**Arabidopsis thaliana At5g27395 – Mitochondrial inner membrane translocase complex%2C subunit Tim44-related protein**

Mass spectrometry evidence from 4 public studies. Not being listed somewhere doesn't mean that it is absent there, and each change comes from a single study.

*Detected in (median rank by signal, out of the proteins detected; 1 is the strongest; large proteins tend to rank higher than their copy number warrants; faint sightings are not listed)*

- whole plant: rank 7300 of 10000 (1 study)

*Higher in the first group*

- ciaf1-1 mutant vs wild type Col-0, in leaves of mature rosette of Arabidopsis thaliana: 1.4x (n=2)

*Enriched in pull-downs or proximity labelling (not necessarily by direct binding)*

- mtIF3-HA pull-down vs wild-type control pull-down, in anti-HA pull-downs from mitochondria purified from Arabidopsis thaliana: quantified only in mtIF3-HA (n=2)
- TurboID-ROP6 pull-down vs TurboID-YFP alone, both IAA-treated, in streptavidin pull-downs from 7-day-old Arabidopsis thaliana seedlings expressing TurboID-Venus-ROP6 vs streptavidin pull-downs from 7-day-old Arabidopsis thaliana seedlings expressing TurboID-YFP: 4.5x (n=3)